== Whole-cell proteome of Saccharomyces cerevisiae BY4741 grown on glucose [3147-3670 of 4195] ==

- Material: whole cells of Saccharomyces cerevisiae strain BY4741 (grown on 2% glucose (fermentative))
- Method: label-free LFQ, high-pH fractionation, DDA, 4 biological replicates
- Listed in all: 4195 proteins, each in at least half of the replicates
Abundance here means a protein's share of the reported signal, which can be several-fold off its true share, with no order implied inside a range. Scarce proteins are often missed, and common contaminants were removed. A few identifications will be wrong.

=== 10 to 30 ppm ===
gene	protein
ACF4	Assembly-complementing factor 4
ADA2	SAGA complex subunit ADA2
ADD37	Alpha1-proteinase inhibitor-degradation deficient protein 37
AGE1	ADP-ribosylation factor GTPase-activating protein effector protein 1
AGP1	General amino acid permease AGP1
AHC1	Protein AHC1
AIM25	Altered inheritance rate of mitochondria protein 25
AIM39	Altered inheritance of mitochondria protein 39, mitochondrial
AIM4	Altered inheritance of mitochondria protein 4
ALB1	Ribosome biogenesis protein ALB1
ALF1	Tubulin-specific chaperone B
ALG1	Chitobiosyldiphosphodolichol beta-mannosyltransferase
ALG5	Dolichyl-phosphate beta-glucosyltransferase
APJ1	J domain-containing protein APJ1
APM2	Adaptin medium chain homolog APM2
APP1	Phosphatidate phosphatase APP1
AQY3	Aquaglycerol porin AQY3
ATG13	Autophagy-related protein 13
AVO2	Target of rapamycin complex 2 subunit AVO2
BAG7	Rho-GTPase-activating protein BAG7
BAP3	Valine amino-acid permease
BCS1	Mitochondrial chaperone BCS1
BEM3	GTPase-activating protein BEM3
BET1	Protein transport protein BET1
BET2	Geranylgeranyl transferase type-2 subunit beta
BIK1	Nuclear fusion protein BIK1
BIO4	Dethiobiotin synthetase
BNI4	Protein BNI4
BNI5	Bud neck protein 5
BOL3	BolA-like protein 3
BOP3	Protein BOP3
BPH1	Beige protein homolog 1
BRF1	Transcription factor IIIB 70 kDa subunit
BUD14	Bud site selection protein 14
BUL1	Ubiquitin ligase-binding protein BUL1
CAC2	Chromatin assembly factor 1 subunit B
CAF4	CCR4-associated factor 4
CAF40	Protein CAF40
CAT8	Regulatory protein CAT8
CCE1	Cruciform cutting endonuclease 1, mitochondrial
CCL1	Cyclin CCL1
CHS3	Chitin synthase 3
CIA1	Cytosolic iron-sulfur protein assembly protein 1
CNE1	Calnexin homolog
COG1	Conserved oligomeric Golgi complex subunit 1
COG2	Conserved oligomeric Golgi complex subunit 2
COG3	Conserved oligomeric Golgi complex subunit 3
COX23	Cytochrome c oxidase-assembly factor COX23, mitochondrial
COX8	Cytochrome c oxidase subunit 8, mitochondrial
CRZ1	Transcriptional regulator CRZ1
CSA1	CDC5 pindle pole body anchor protein 1
CSF1	Protein CSF1
CSM1	Monopolin complex subunit CSM1
CUS1	Cold sensitive U2 snRNA suppressor 1
CWC25	Pre-mRNA-splicing factor CWC25
CYC2	Cytochrome c mitochondrial import factor CYC2
CYC7	Cytochrome c isoform 2
CYT2	Holocytochrome-c1 synthase
DAD1	DASH complex subunit DAD1
DAL81	Transcriptional activator protein DAL81
DBR1	Lariat debranching enzyme
DCC1	Sister chromatid cohesion protein DCC1
DEG1	tRNA pseudouridine(38/39) synthase
DEP1	Transcriptional regulatory protein DEP1
DIA1	Protein DIA1
DIG2	Down-regulator of invasive growth 2
DNA2	DNA replication ATP-dependent helicase/nuclease DNA2
DPB2	DNA polymerase epsilon subunit B
DPP1	Diacylglycerol pyrophosphate phosphatase 1
DSS1	Exoribonuclease II, mitochondrial
DTD1	D-aminoacyl-tRNA deacylase
DUG3	Probable glutamine amidotransferase DUG3
DUO1	DASH complex subunit DUO1
EAF6	Chromatin modification-related protein EAF6
ELM1	Serine/threonine-protein kinase ELM1
EMC3	ER membrane protein complex subunit 3
ENV11	Late endosome and vacuole interface protein 11
ERG5	C-22 sterol desaturase ERG5
ERP4	Protein ERP4
ERV41	ER-derived vesicles protein ERV41
ESL2	EST/SMG-like protein 2
ETP1	RING finger protein ETP1
FAB1	1-phosphatidylinositol 3-phosphate 5-kinase FAB1
FAU1	5-formyltetrahydrofolate cyclo-ligase
FET3	Iron transport multicopper oxidase FET3
FHL1	Pre-rRNA-processing protein FHL1
FIG4	Polyphosphoinositide phosphatase
FLC3	Putative flavin carrier protein 3
FMP30	N-acyl-phosphatidylethanolamine-hydrolyzing phospholipase D, mitochondrial
FZF1	Zinc finger protein FZF1
GAL2	Galactose transporter
GEA1	ARF guanine-nucleotide exchange factor 1
GEP3	Genetic interactor of prohibitins 3, mitochondrial
GFD1	mRNA transport factor GFD1
GIN4	Serine/threonine-protein kinase GIN4
GIS2	Zinc finger protein GIS2
GLG1	Glycogenin-1
GLG2	Glycogenin-2
GNT1	Glucose N-acetyltransferase 1
GRC3	Polynucleotide 5'-hydroxyl-kinase GRC3
GTO3	Glutathione S-transferase omega-like 3
GTT3	Glutathione transferase 3
GUD1	Probable guanine deaminase
GZF3	Protein GZF3
HDA3	HDA1 complex subunit 3
HEH2	Inner nuclear membrane protein HEH2
HEM25	Mitochondrial glycine transporter
HFA1	Acetyl-CoA carboxylase, mitochondrial
HIR1	Protein HIR1
HIR3	Histone transcription regulator 3
HRD1	ERAD-associated E3 ubiquitin-protein ligase HRD1
HRT1	RING-box protein HRT1
HSL7	Protein arginine N-methyltransferase HSL7
HTD2	Hydroxyacyl-thioester dehydratase type 2, mitochondrial
HXT1	Low-affinity glucose transporter HXT1
IBA57	Iron-sulfur cluster assembly factor IBA57, mitochondrial
IES4	Ino eighty subunit 4
IFM1	Translation initiation factor IF-2, mitochondrial
IKS1	Probable serine/threonine-protein kinase IKS1
INA22	Inner membrane assembly complex subunit 22
INP52	Polyphosphatidylinositol phosphatase INP52
IOC4	ISWI one complex protein 4
IPI1	Pre-rRNA-processing protein IPI1
IRA2	Inhibitory regulator protein IRA2
IRC21	Increased recombination centers protein 21
IRC25	Proteasome chaperone 3
ISF1	Increasing suppression factor 1
KAR9	Karyogamy protein KAR9
KSP1	Serine/threonine-protein kinase KSP1
LAA1	AP-1 accessory protein LAA1
LAG2	Cullin-associated NEDD8-dissociated protein 1 homolog
LAM6	Membrane-anchored lipid-binding protein LAM6
LCB3	Dihydrosphingosine 1-phosphate phosphatase LCB3
LCB4	Sphingoid long chain base kinase 4
LDB7	Chromatin structure-remodeling complex protein RSC14
LEE1	Zinc finger protein LEE1
LGE1	Transcriptional regulatory protein LGE1
LIP2	Octanoyltransferase, mitochondrial
LOS1	Exportin-T
LOT5	Protein LOT5
MAK3	N-alpha-acetyltransferase 30
MBA1	Inner membrane mitoribosome receptor MBA1, mitochondrial
MDM12	Mitochondrial distribution and morphology protein 12
MEC3	DNA damage checkpoint control protein MEC3
MHF2	Inner kinetochore subunit MHF2
MIL1	Probable lipase MIL1
MLH1	DNA mismatch repair protein MLH1
MMS1	E3 ubiquitin-protein ligase linker protein MMS1
MNE1	Protein MNE1
MNR2	Manganese resistance protein MNR2
MNT3	Alpha-1,3-mannosyltransferase MNT3
MRPL25	Large ribosomal subunit protein mL59
MRPL9	Large ribosomal subunit protein uL3m
MRS3	Mitochondrial RNA-splicing protein MRS3
MRX12	MIOREX complex component 12
MSC2	Probable zinc transporter MSC2
MSK1	Lysine--tRNA ligase, mitochondrial
MSN4	Zinc finger protein MSN4
MTC3	Maintenance of telomere capping protein 3, mitochondrial
MTC4	Maintenance of telomere capping protein 4
MTF1	Mitochondrial transcription factor 1
MTG1	Mitochondrial GTPase 1
MTQ2	eRF1 methyltransferase catalytic subunit MTQ2
MUD1	U1 small nuclear ribonucleoprotein A
MUD2	Splicing factor MUD2
NAM2	Leucine--tRNA ligase, mitochondrial
NAM8	Protein NAM8
NCS6	Cytoplasmic tRNA 2-thiolation protein 1
NDC80	Kinetochore protein NDC80
NIS1	Protein NIS1
NMD5	Nonsense-mediated mRNA decay protein 5
NOG2	Nucleolar GTP-binding protein 2
NOP4	Nucleolar protein 4
NOP8	60S ribosome subunit biogenesis protein NOP8
NPR3	Nitrogen permease regulator 3
NSL1	Kinetochore-associated protein NSL1
NTC20	Pre-mRNA-splicing factor NTC20
NTH2	Probable trehalase
NUF2	Kinetochore protein NUF2
OCA6	Putative tyrosine-protein phosphatase OCA6
OCT1	Mitochondrial intermediate peptidase
OMA1	Mitochondrial metalloendopeptidase OMA1
OMS1	Methyltransferase OMS1, mitochondrial
PAC11	WD repeat-containing protein PAC11
PDP3	NuA3 HAT complex component PDP3
PDR5	Pleiotropic ABC efflux transporter of multiple drugs
PEP12	Syntaxin PEP12
PET117	Protein PET117, mitochondrial
PET122	Protein PET122, mitochondrial
PET309	Mitochondrial COX1 translation regulator PET309
PEX4	Ubiquitin-conjugating enzyme E2-21 kDa
PHO23	Transcriptional regulatory protein PHO23
PHO4	Phosphate system positive regulatory protein PHO4
PIN2	[PSI+] induction protein 2
PLP1	Phosducin-like protein 1
PMT3	Dolichyl-phosphate-mannose--protein mannosyltransferase 3
PNO1	Pre-rRNA-processing protein PNO1
POA1	ADP-ribose 1''-phosphate phosphatase
POL32	DNA polymerase delta subunit 3
PPE1	Protein phosphatase methylesterase 1
PPM2	tRNA wybutosine-synthesizing protein 4
PPS1	Dual specificity protein phosphatase PPS1
PRP21	Pre-mRNA-splicing factor PRP21
PRP24	U4/U6 snRNA-associated-splicing factor PRP24
PRP38	Pre-mRNA-splicing factor 38
PRP39	Pre-mRNA-processing factor 39
PRP46	Pre-mRNA-splicing factor PRP46
PSR1	Phosphatase PSR1
PXL1	Paxillin-like protein 1
QRI7	tRNA N6-adenosine threonylcarbamoyltransferase, mitochondrial
RAD18	Postreplication repair E3 ubiquitin-protein ligase RAD18
RAD4	DNA repair protein RAD4
RAD51	DNA repair protein RAD51
RAD52	DNA repair and recombination protein RAD52
RAD53	Serine/threonine-protein kinase RAD53
RCM1	25S rRNA (cytosine(2278)-C(5))-methyltransferase
REI1	Cytoplasmic 60S subunit biogenesis factor REI1
RGP1	Guanine nucleotide exchange factor subunit RGP1
RGT1	Glucose transport transcription regulator RGT1
RHB1	GTP-binding protein RHB1
RMD8	Sporulation protein RMD8
RPA14	DNA-directed RNA polymerase I subunit RPA14
RPC34	DNA-directed RNA polymerase III subunit RPC6
RPH1	DNA damage-responsive transcriptional repressor RPH1
RPM2	Ribonuclease P protein component, mitochondrial
RQC1	Ribosome quality control complex subunit 1
RRI1	COP9 signalosome complex subunit 5
RRP15	Ribosomal RNA-processing protein 15
RRP8	25S rRNA (adenine(645)-N(1))-methyltransferase
RSC1	Chromatin structure-remodeling complex subunit RSC1
RSF2	Respiration factor 2
RTT101	Cullin-8
SAC7	GTPase-activating protein SAC7
SAD1	Pre-mRNA-splicing factor SAD1
SCC2	Sister chromatid cohesion protein 2
SCP1	Transgelin
SCT1	Glycerol-3-phosphate O-acyltransferase 1
SEC20	Protein transport protein SEC20
SEC39	Protein transport protein SEC39
SEC5	Exocyst complex component SEC5
SEF1	Putative transcription factor SEF1
SEG2	Eisosome protein SEG2
SEN1	Helicase SEN1
SET3	SET domain-containing protein 3
SFP1	Transcription factor SFP1
SHQ1	Protein SHQ1
SIP1	SNF1 protein kinase subunit beta-1
SIP3	Membrane-anchored lipid-binding protein SIP3
SIR2	NAD-dependent histone deacetylase SIR2
SIR4	Regulatory protein SIR4
SKI7	Superkiller protein 7
SKN1	Beta-glucan synthesis-associated protein SKN1
SKN7	Transcription factor SKN7
SKO1	CRE-binding bZIP protein SKO1
SKT5	Chitin synthase regulator SKT5
SLX5	E3 ubiquitin-protein ligase complex SLX5-SLX8 subunit SLX5
SNF6	Transcription regulatory protein SNF6
SNN1	Biogenesis of lysosome-related organelles complex 1 subunit SNN1
SNT1	Probable DNA-binding protein SNT1
SNU23	23 kDa U4/U6.U5 small nuclear ribonucleoprotein component
SNU66	66 kDa U4/U6.U5 small nuclear ribonucleoprotein component
SOK1	Protein SOK1
SPC24	Kinetochore protein SPC24
SPE4	Spermine synthase SPE4
SPO14	Phospholipase D1
SRB7	Mediator of RNA polymerase II transcription subunit 21
SSK1	Osmolarity two-component system protein SSK1
SSM4	ERAD-associated E3 ubiquitin-protein ligase DOA10
SUA7	Transcription initiation factor IIB
SWD1	COMPASS component SWD1
SWP82	SWI/SNF global transcription activator complex subunit SWP82
SWT1	Transcriptional protein SWT1
SYF1	Pre-mRNA-splicing factor SYF1
SYF2	Pre-mRNA-splicing factor SYF2
TAD1	tRNA-specific adenosine deaminase 1
TAF11	Transcription initiation factor TFIID subunit 11
TAF7	Transcription initiation factor TFIID subunit 7
TCM62	Mitochondrial chaperone TCM62
TDA11	Topoisomerase I damage affected protein 11
TDA2	Topoisomerase I damage affected protein 2
TEX1	Protein TEX1
TFB2	General transcription and DNA repair factor IIH subunit TFB2
TFB5	General transcription and DNA repair factor IIH subunit TFB5
TFC6	Transcription factor tau 91 kDa subunit
TMN3	Transmembrane 9 superfamily member 3
TOF1	Topoisomerase 1-associated factor 1
TPO1	Polyamine transporter 1
TRM44	tRNA (uracil-O(2)-)-methyltransferase
TRM732	tRNA (32-2'-O)-methyltransferase regulator TRM732
TRS130	Trafficking protein particle complex II-specific subunit 130
TRS20	Trafficking protein particle complex subunit 20
UBA3	NEDD8-activating enzyme E1 catalytic subunit
UBC12	NEDD8-conjugating enzyme UBC12
UBP13	Ubiquitin carboxyl-terminal hydrolase 13
UBP16	Ubiquitin carboxyl-terminal hydrolase 16
UBP5	Ubiquitin carboxyl-terminal hydrolase 5
UGO1	Mitochondrial fusion and transport protein UGO1
UNG1	Uracil-DNA glycosylase
URN1	Pre-mRNA-splicing factor URN1
UTP30	Ribosome biogenesis protein UTP30
VAM3	Syntaxin VAM3
VAM6	Vacuolar morphogenesis protein 6
VBA4	Vacuolar basic amino acid transporter 4
VMA22	Vacuolar ATPase assembly protein VMA22
VPS3	Vacuolar protein sorting-associated protein 3
VPS52	Vacuolar protein sorting-associated protein 52
VPS8	Vacuolar protein sorting-associated protein 8
VPS9	Vacuolar protein sorting-associated protein 9
XRS2	DNA repair protein XRS2
XYL2	D-xylulose reductase
YAP1802	Clathrin coat assembly protein AP180B
YBR096W	Probable thioesterase YBR096W
YBR255C-A	Uncharacterized protein YBR255C-A
YCR087C-A	UPF0743 protein YCR087C-A
YDL129W	Uncharacterized protein YDL129W
YEF1	ATP-NADH kinase YEF1
YEH2	Sterol esterase 2
YET2	Endoplasmic reticulum transmembrane protein 2
YFR045W	Uncharacterized mitochondrial carrier YFR045W
YGL108C	Uncharacterized protein YGL108C
YGL117W	Uncharacterized protein YGL117W
YGL140C	Uncharacterized membrane protein YGL140C
YGR237C	Uncharacterized protein YGR237C
YGR283C	Putative methyltransferase YGR283C
YIL077C	PUP1 protein homolog
YIP5	Protein YIP5
YJR085C	TMEM14 protein homolog YJR085C
YJR154W	Uncharacterized protein YJR154W
YJU2	Splicing factor YJU2
YKL071W	Uncharacterized oxidoreductase YKL071W
YKL162C	Protein arginine methyltransferase NDUFAF7 homolog, mitochondrial
YLL032C	KH domain-containing protein YLL032C
YMC2	Carrier protein YMC2, mitochondrial
YML020W	Uncharacterized protein YML020W
YOR022C	Probable phospholipase YOR022C, mitochondrial
YOR238W	Uncharacterized protein YOR238W
YOS9	Protein OS-9 homolog
YPK9	Vacuolar cation-transporting ATPase YPK9
YPR063C	Uncharacterized protein YPR063C
YPR084W	Uncharacterized protein YPR084W
YPS3	Aspartic proteinase yapsin-3
YPT35	Endosomal/vacuolar adapter protein YPT35
YPT53	GTP-binding protein YPT53
YRM1	Zinc finger transcription factor YRM1
YSC83	UPF0744 protein YSC83
YTH1	mRNA 3'-end-processing protein YTH1
ZRG17	Protein ZRG17

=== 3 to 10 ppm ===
symbol	name
AI4	Intron-encoded DNA endonuclease aI4
AIM32	Altered inheritance of mitochondria protein 32
ALG6	Dolichyl pyrophosphate Man9GlcNAc2 alpha-1,3-glucosyltransferase
ALG7	UDP-N-acetylglucosamine--dolichyl-phosphate N-acetylglucosaminephosphotransferase
APS2	AP-2 complex subunit sigma
APT2	Adenine phosphoribosyltransferase 2
ARG2	Amino-acid acetyltransferase, mitochondrial
ASI2	Protein ASI2
ATG11	Autophagy-related protein 11
ATG29	Autophagy-related protein 29
ATG31	Autophagy-related protein 31
ATG9	Autophagy-related protein 9
ATP23	Mitochondrial inner membrane protease ATP23
AVT1	Vacuolar amino acid transporter 1
BCD1	Box C/D snoRNA protein 1
BMT6	25S rRNA (uridine(2843)-N(3))-methyltransferase
BUD22	Bud site selection protein 22
CAF120	CCR4-NOT transcriptional complex subunit CAF120
CDC7	Cell division control protein 7
CFD1	Cytosolic Fe-S cluster assembly factor CFD1
CHS6	Chitin biosynthesis protein CHS6
CMC4	Cx9C motif-containing protein 4, mitochondrial
COX18	Cytochrome c oxidase assembly protein COX18, mitochondrial
COX7	Cytochrome c oxidase subunit 7, mitochondrial
CRM2	Homeostatic regulator of DAG
CSM3	Chromosome segregation in meiosis protein 3
CSR2	Transcription factor CSR2
CTF8	Chromosome transmission fidelity protein 8
CTK1	CTD kinase subunit alpha
CUE3	RQC trigger complex subunit CUE3
DGA1	Diacylglycerol O-acyltransferase 1
DGR2	2-deoxy-glucose resistant protein 2
DNF2	Phospholipid-transporting ATPase DNF2
DUS4	tRNA-dihydrouridine(20a/20b) synthase [NAD(P)+]
ECI1	3,2-trans-enoyl-CoA isomerase
ECM1	Shuttling pre-60S factor ECM1
EPL1	Enhancer of polycomb-like protein 1
ESA1	Histone acetyltransferase ESA1
ESL1	EST/SMG-like protein 1
FCF2	rRNA-processing protein FCF2
FIP1	Pre-mRNA polyadenylation factor FIP1
FKH1	Fork head protein homolog 1
FMP33	Mitochondrial membrane protein FMP33
FMP42	Protein FMP42
FYV6	Protein FYV6
GCN4	General control transcription factor GCN4
GCR2	Glycolytic genes transcriptional activator GCR2
GIP4	GLC7-interacting protein 4
GPR1	G protein-coupled receptor GPR1
GUT1	Glycerol kinase
HAP2	Transcriptional activator HAP2
HNM1	Choline transporter
HRQ1	ATP-dependent helicase HRQ1
HSH49	Protein HSH49
ICE2	Protein ICE2
ICS2	Increased copper sensitivity protein 2
IES2	Ino eighty subunit 2
IFH1	Protein IFH1
INP51	Phosphatidylinositol 4,5-bisphosphate 5-phosphatase INP51
JNM1	Nuclear migration protein JNM1
KEX2	Kexin
KIN4	Serine/threonine-protein kinase KIN4
LRE1	Laminarase-resistance protein LRE1
LUC7	Protein LUC7
MAF1	Repressor of RNA polymerase III transcription MAF1
MAG1	DNA-3-methyladenine glycosylase
MAK16	Protein MAK16
MAK32	Protein MAK32
MCP1	Mitochondrial adapter protein MCP1
MED7	Mediator of RNA polymerase II transcription subunit 7
MLC2	Myosin light chain 2
MPH1	ATP-dependent DNA helicase MPH1
MRPL44	Large ribosomal subunit protein mL53
MSH3	DNA mismatch repair protein MSH3
MSL1	U2 small nuclear ribonucleoprotein B''
MSR1	Arginine--tRNA ligase, mitochondrial
MSS1	tRNA modification GTPase MSS1, mitochondrial
MTG2	GTPase MTG2, mitochondrial
NIT2	Deaminated glutathione amidase
NKP1	Inner kinetochore subunit NKP1
NNF2	Protein NNF2
NOP16	Nucleolar protein 16
NTG1	Endonuclease III homolog 1
ORC4	Origin recognition complex subunit 4
ORC6	Origin recognition complex subunit 6
PBP2	PAB1-binding protein 2
PCP1	Rhomboid protein 1, mitochondrial
PEA2	Protein PEA2
PET18	Protein PET18
PFS2	Polyadenylation factor subunit 2
PIR3	Cell wall mannoprotein PIR3
PML1	Pre-mRNA leakage protein 1
PMT5	Dolichyl-phosphate-mannose--protein mannosyltransferase 5
POC4	Proteasome chaperone 4
POP8	Ribonucleases P/MRP protein subunit POP8
PRP16	Pre-mRNA-splicing factor ATP-dependent RNA helicase PRP16
PRP2	Pre-mRNA-splicing factor ATP-dependent RNA helicase-like protein PRP2
PRP3	U4/U6 small nuclear ribonucleoprotein PRP3
PRP45	Pre-mRNA-processing protein 45
PSF1	DNA replication complex GINS protein PSF1
PSF2	DNA replication complex GINS protein PSF2
PSK2	Serine/threonine-protein kinase PSK2
PUT3	Proline utilization trans-activator
RAD10	DNA repair protein RAD10
RFT1	Man(5)GlcNAc(2)-PP-dolichol translocation protein RFT1
RGD3	Rho-GTPase-activating protein RGD3
ROX1	Repressor ROX1
ROX3	Mediator of RNA polymerase II transcription subunit 19
RPL36A	Large ribosomal subunit protein eL36A
RRG8	Required for respiratory growth protein 8, mitochondrial
RRN9	RNA polymerase I-specific transcription initiation factor RRN9
RTC1	Restriction of telomere capping protein 1
SAK1	SNF1-activating kinase 1
SAP185	SIT4-associating protein SAP185
SCS7	Ceramide very long chain fatty acid hydroxylase SCS7
SDA1	Protein SDA1
SIZ1	E3 SUMO-protein ligase SIZ1
SMF1	Manganese transporter SMF1
SNF8	Vacuolar-sorting protein SNF8
SNP1	U1 small nuclear ribonucleoprotein 70 kDa homolog
SOG2	Leucine-rich repeat-containing protein SOG2
SOK2	Protein SOK2
SPC29	Spindle pole component 29
SPC98	Spindle pole body component SPC98
SPP2	Pre-mRNA-splicing factor SPP2
SPP381	Pre-mRNA-splicing factor SPP381
SPP382	Pre-mRNA-splicing factor SPP382
SPT14	Phosphatidylinositol N-acetylglucosaminyltransferase GPI3 subunit
STE18	Guanine nucleotide-binding protein subunit gamma
STE7	Serine/threonine-protein kinase STE7
STP2	Transcription factor STP2
SYG1	Protein SYG1
TAF3	Transcription initiation factor TFIID subunit 3
TAH18	NADPH-dependent diflavin oxidoreductase 1
TAO3	Cell morphogenesis protein PAG1
TEA1	TY1 enhancer activator
TFB4	General transcription and DNA repair factor IIH subunit TFB4
TGL5	Triacylglycerol lipase 5
THG1	tRNA(His) guanylyltransferase
TIM17	Mitochondrial import inner membrane translocase subunit TIM17
TPK3	cAMP-dependent protein kinase type 3
TRI1	Protein TRI1
TRS85	Trafficking protein particle complex III-specific subunit 85
TSC10	3-ketodihydrosphingosine reductase TSC10
TY4B-J/TY4B-P/TY4B-H	Transposon Ty4-J Gag-Pol polyprotein
UBP10	Ubiquitin carboxyl-terminal hydrolase 10
UBP8	Ubiquitin carboxyl-terminal hydrolase 8
UBR2	E3 ubiquitin-protein ligase UBR2
UFE1	Syntaxin UFE1
UFO1	Ubiquitin ligase complex F-box protein UFO1
UMP1	Proteasome maturation factor UMP1
URC2	Uracil catabolism protein 2
USV1	Nutrient and stress factor 1
VAC7	Vacuolar segregation protein 7
VPS28	Vacuolar protein sorting-associated protein 28
XDJ1	DnaJ protein homolog XDJ1
YAE1	Protein YAE1
YAF9	Protein AF-9 homolog
YAP1801	Clathrin coat assembly protein AP180A
YBL028C	UPF0642 protein YBL028C
YDL180W	Uncharacterized membrane protein YDL180W
YDR286C	Glutaredoxin-like protein YDR286C
YDR514C	Uncharacterized protein YDR514C
YEN1	Holliday junction resolvase YEN1
YFR018C	Uncharacterized protein YFR018C
YHL018W	Putative pterin-4-alpha-carbinolamine dehydratase
YIL001W	Ankyrin repeat-containing protein YIL001W
YJL016W	Uncharacterized protein YJL016W
YLR108C	BTB/POZ domain-containing protein YLR108C
YML108W	Uncharacterized protein YML108W
YND1	Golgi apyrase
YOR385W	Uncharacterized protein YOR385W
YPK3	Serine/threonine-protein kinase YPK3
YPL071C	Uncharacterized protein YPL071C
YPR022C	Zinc finger protein YPR022C
YPR098C	Uncharacterized mitochondrial outer membrane protein YPR098C
YSF3	RDS3 complex subunit 10